ESYT1 (Extended synaptotagmin 1), Gallus gallus [A0A3Q2U4H1]

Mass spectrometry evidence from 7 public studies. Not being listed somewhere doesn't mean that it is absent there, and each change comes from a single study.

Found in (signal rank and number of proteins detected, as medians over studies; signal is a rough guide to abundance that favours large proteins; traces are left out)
bursa of Fabricius (Gallus gallus with Reticuloendotheliosis virus) | #670 of 5600 (1 study)
DT40 cells | #1000 of 4100 (1 study)
chondrogenic micromass culture | #1700 of 5900 (1 study)
midbrain | #1900 of 5800 (1 study)
liver | #2300 of 5300 (1 study)
embryonic fibroblasts | #1600 of 2300 (1 study)

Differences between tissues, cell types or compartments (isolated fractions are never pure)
migrasomes (collagen) vs cell body, in Gallus gallus embryo cells: 1.5× higher (n=3)